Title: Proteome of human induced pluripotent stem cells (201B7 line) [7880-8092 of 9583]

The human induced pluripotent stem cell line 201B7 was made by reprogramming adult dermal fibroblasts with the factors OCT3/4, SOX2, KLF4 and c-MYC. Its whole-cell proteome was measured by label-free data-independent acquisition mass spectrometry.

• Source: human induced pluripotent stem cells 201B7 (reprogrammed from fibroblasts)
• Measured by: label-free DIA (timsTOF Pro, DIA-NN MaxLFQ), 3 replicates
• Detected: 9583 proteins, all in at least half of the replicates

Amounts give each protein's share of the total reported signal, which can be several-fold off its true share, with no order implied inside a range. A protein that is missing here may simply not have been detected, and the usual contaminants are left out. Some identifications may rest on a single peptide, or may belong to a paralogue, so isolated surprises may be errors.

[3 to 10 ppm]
• AFG1L, AFG1-like ATPase
• AIFM2, Ferroptosis suppressor protein 1
• AKNA, Microtubule organization protein AKNA
• ANAPC13, Anaphase-promoting complex subunit 13
• AOX1, Aldehyde oxidase
• ARL10, ADP-ribosylation factor-like protein 10
• ARMC10, Armadillo repeat-containing protein 10
• ASTE1, Single-strand DNA endonuclease ASTE1
• ATF2, Cyclic AMP-dependent transcription factor ATF-2
• B3GALNT2, UDP-GalNAc:beta-1,3-N-acetylgalactosaminyltransferase 2
• BAZ2B, Bromodomain adjacent to zinc finger domain protein 2B
• BCAR3, Breast cancer anti-estrogen resistance protein 3
• BCORL1, BCL-6 corepressor-like protein 1
• BOLA3, BolA-like protein 3
• C19orf12, Protein C19orf12
• C2CD2, C2 domain-containing protein 2
• C3orf33, Protein C3orf33
• C6orf47, Uncharacterized protein C6orf47
• CADM2, Cell adhesion molecule 2
• CALCOCO2, Calcium-binding and coiled-coil domain-containing protein 2
• CAMK1, Calcium/calmodulin-dependent protein kinase type 1
• CCDC8, Coiled-coil domain-containing protein 8
• CCNE1, G1/S-specific cyclin-E1
• CCNQ, Cyclin-Q
• CD200, OX-2 membrane glycoprotein
• CD37, Leukocyte antigen CD37
• CDC45, Cell division control protein 45 homolog
• CDCA7, Cell division cycle-associated protein 7
• CDKL5, Cyclin-dependent kinase-like 5
• CDKN1C, Cyclin-dependent kinase inhibitor 1C
• CEP290, Centrosomal protein of 290 kDa
• CGAS, Cyclic GMP-AMP synthase
• CHST7, Carbohydrate sulfotransferase 7
• CLASP1, CLIP-associating protein 1
• CLDN7, Claudin-7
• CLUAP1, Clusterin-associated protein 1
• CNKSR2, Connector enhancer of kinase suppressor of ras 2
• CNTLN, Centlein
• COL4A6, Collagen alpha-6(IV) chain
• COL6A3, Collagen alpha-3(VI) chain
• CPE, Carboxypeptidase E
• CRISPLD1, Cysteine-rich secretory protein LCCL domain-containing 1
• CYB5R4, Cytochrome b5 reductase 4
• DDIT4, DNA damage-inducible transcript 4 protein
• DDX60, Probable ATP-dependent RNA helicase DDX60
• DMWD, Dystrophia myotonica WD repeat-containing protein
• DNAH11, Dynein axonemal heavy chain 11
• DNAJC25, DnaJ homolog subfamily C member 25
• DOK1, Docking protein 1
• DOT1L, Histone-lysine N-methyltransferase, H3 lysine-79 specific
• DPPA2, Developmental pluripotency-associated protein 2
• DUSP16, Dual specificity protein phosphatase 16
• EEIG2, EEIG family member 2
• EEPD1, Endonuclease/exonuclease/phosphatase family domain-containing protein 1
• EFHD1, EF-hand domain-containing protein D1
• ELOVL7, Very long chain fatty acid elongase 7
• ENPP7, Ectonucleotide pyrophosphatase/phosphodiesterase family member 7
• EPS8L2, Epidermal growth factor receptor kinase substrate 8-like protein 2
• ESRRA, Steroid hormone receptor ERR1
• EVL, Ena/VASP-like protein
• EYS, Protein eyes shut homolog
• FAAH, Fatty-acid amide hydrolase 1
• FAM89B, Leucine repeat adapter protein 25
• FGFR1OP2, FGFR1 oncogene partner 2
• FHDC1, FH2 domain-containing protein 1
• FOLR1, Folate receptor alpha
• FOXO3, Forkhead box protein O3
• FRY, Protein furry homolog
• GLB1L2, Beta-galactosidase-1-like protein 2
• GLMP, Glycosylated lysosomal membrane protein
• GPN2, GPN-loop GTPase 2
• GRK3, G protein-coupled receptor kinase 3
• HAPSTR1, HUWE1-associated protein modifying stress responses 1
• IFNGR1, Interferon gamma receptor 1
• IFT20, Intraflagellar transport protein 20 homolog
• IFT88, Intraflagellar transport protein 88 homolog
• JKAMP, JNK1/MAPK8-associated membrane protein
• KATNBL1, KATNB1-like protein 1
• KCTD20, BTB/POZ domain-containing protein KCTD20
• KCTD9, BTB/POZ domain-containing protein KCTD9
• KDM1B, Lysine-specific histone demethylase 2
• KIAA1958, Uncharacterized protein KIAA1958
• KIF17, Kinesin-like protein KIF17
• KLHL11, Kelch-like protein 11
• KMT2E, Inactive histone-lysine N-methyltransferase 2E
• KMT5B, Histone-lysine N-methyltransferase KMT5B
• KRIT1, Krev interaction trapped protein 1
• LATS2, Serine/threonine-protein kinase LATS2
• LAX1, Lymphocyte transmembrane adapter 1
• LDHD, Probable D-lactate dehydrogenase, mitochondrial
• LPGAT1, Acyl-CoA:lysophosphatidylglycerol acyltransferase 1
• LRP10, Low-density lipoprotein receptor-related protein 10
• LRRC28, Leucine-rich repeat-containing protein 28
• LRRC45, Leucine-rich repeat-containing protein 45
• LURAP1, Leucine rich adaptor protein 1
• MACIR, Macrophage immunometabolism regulator
• MAML1, Mastermind-like protein 1
• MAP3K20, Mitogen-activated protein kinase kinase kinase 20
• MBP, Myelin basic protein
• MIDN, Midnolin
• MIIP, Migration and invasion-inhibitory protein
• MKNK1, MAP kinase-interacting serine/threonine-protein kinase 1
• MT-ND2, NADH-ubiquinone oxidoreductase chain 2
• MTFR1, Mitochondrial fission regulator 1
• NAT9, Alpha/beta-tubulin-N-acetyltransferase 9
• NCOA4, Nuclear receptor coactivator 4
• NFKB1, Nuclear factor NF-kappa-B p105 subunit
• NHLRC3, NHL repeat-containing protein 3
• NIPA1, Magnesium transporter NIPA1
• NLGN3, Neuroligin-3
• NSD3, Histone-lysine N-methyltransferase NSD3
• NUDT7, Peroxisomal coenzyme A diphosphatase NUDT7
• NXT1, NTF2-related export protein 1
• ODF2, Outer dense fiber protein 2
• OMA1, Metalloendopeptidase OMA1, mitochondrial
• OR1J1, Olfactory receptor 1J1
• PADI3, Protein-arginine deiminase type-3
• PAQR4, Progestin and adipoQ receptor family member 4
• PARP12, Protein mono-ADP-ribosyltransferase PARP12
• PDZD2, PDZ domain-containing protein 2
• PELI1, E3 ubiquitin-protein ligase pellino homolog 1
• PFN3, Profilin-3
• PHACTR1, Phosphatase and actin regulator 1
• PIDD1, p53-induced death domain-containing protein 1
• PIGC, Phosphatidylinositol N-acetylglucosaminyltransferase subunit C
• PLXND1, Plexin-D1
• PPP1R9A, Neurabin-1
• PPT2, Lysosomal thioesterase PPT2
• PRADC1, Protease-associated domain-containing protein 1
• PRKAG2, 5'-AMP-activated protein kinase subunit gamma-2
• PRUNE2, Protein prune homolog 2
• PTGES, Prostaglandin E synthase
• PUSL1, tRNA pseudouridine synthase-like 1
• PXMP4, Peroxisomal membrane protein 4
• RAPH1, Ras-associated and pleckstrin homology domains-containing protein 1
• RASIP1, Ras-interacting protein 1
• RBMXL3, RNA-binding motif protein, X-linked-like-3
• REEP3, Receptor expression-enhancing protein 3
• RFX7, DNA-binding protein RFX7
• RFXAP, Regulatory factor X-associated protein
• RHPN1, Rhophilin-1
• RIC1, Guanine nucleotide exchange factor subunit RIC1
• RMND5B, E3 ubiquitin-protein transferase RMND5B
• RNF139, E3 ubiquitin-protein ligase RNF139
• RNF185, E3 ubiquitin-protein ligase RNF185
• RPS6KC1, Ribosomal protein S6 kinase delta-1
• S1PR2, Sphingosine 1-phosphate receptor 2
• SDC2, Syndecan-2
• SEMA3E, Semaphorin-3E
• SFXN4, Sideroflexin-4
• SIK2, Serine/threonine-protein kinase SIK2
• SLC25A14, Brain mitochondrial carrier protein 1
• SLC30A5, Proton-coupled zinc antiporter SLC30A5
• SLC43A3, Equilibrative nucleobase transporter 1
• SLX4IP, Protein SLX4IP
• SMIM8, Small integral membrane protein 8
• SNURF, SNRPN upstream reading frame protein
• SNX10, Sorting nexin-10
• SORBS2, Sorbin and SH3 domain-containing protein 2
• SOX9, Transcription factor SOX-9
• SPATA16, Spermatogenesis-associated protein 16
• STK11, Serine/threonine-protein kinase STK11
• SYDE1, Rho GTPase-activating protein SYDE1
• TAGLN3, Transgelin-3
• TANK, TRAF family member-associated NF-kappa-B activator
• TESMIN, Tesmin
• TEX11, Testis-expressed protein 11
• TFPT, TCF3 fusion partner
• TMEM59, Transmembrane protein 59
• TNRC6C, Trinucleotide repeat-containing gene 6C protein
• TPD52L1, Tumor protein D53
• TPGS2, Tubulin polyglutamylase complex subunit 2
• TRAPPC14, Trafficking protein particle complex subunit 14
• TREML2, Trem-like transcript 2 protein
• TSHZ3, Teashirt homolog 3
• TUBE1, Tubulin epsilon chain
• TWNK, Twinkle mtDNA helicase
• UMAD1, UBAP1-MVB12-associated (UMA)-domain containing protein 1
• UNC93B1, Protein unc-93 homolog B1
• USP40, Ubiquitin carboxyl-terminal hydrolase 40
• UVRAG, UV radiation resistance-associated gene protein
• VAMP4, Vesicle-associated membrane protein 4
• WDR31, WD repeat-containing protein 31
• WDR47, WD repeat-containing protein 47
• WIPF1, WAS/WASL-interacting protein family member 1
• WWP1, NEDD4-like E3 ubiquitin-protein ligase WWP1
• ZBTB14, Zinc finger and BTB domain-containing protein 14
• ZBTB34, Zinc finger and BTB domain-containing protein 34
• ZBTB37, Zinc finger and BTB domain-containing protein 37
• ZDHHC12, Palmitoyltransferase ZDHHC12
• ZFP14, Zinc finger protein 14 homolog
• ZMYM3, Zinc finger MYM-type protein 3
• ZMYND11, Zinc finger MYND domain-containing protein 11
• ZNF134, Zinc finger protein 134
• ZNF263, Zinc finger protein 263
• ZNF331, Zinc finger protein 331
• ZNF33A, Zinc finger protein 33A
• ZNF35, Zinc finger protein 35
• ZNF407, Zinc finger protein 407
• ZNF446, Zinc finger protein 446
• ZNF484, Zinc finger protein 484
• ZNF561, Zinc finger protein 561
• ZNF566, Zinc finger protein 566
• ZNF616, Zinc finger protein 616
• ZNF654, Zinc finger protein 654
• ZNF805, Zinc finger protein 805
• ZNF84, Zinc finger protein 84
• ZNRF4, E3 ubiquitin-protein ligase ZNRF4
• ZSCAN2, Zinc finger and SCAN domain-containing protein 2
• ZSCAN26, Zinc finger and SCAN domain-containing protein 26
• ZSCAN31, Zinc finger and SCAN domain-containing protein 31
• ZSWIM9, Uncharacterized protein ZSWIM9
• ZZZ3, ZZ-type zinc finger-containing protein 3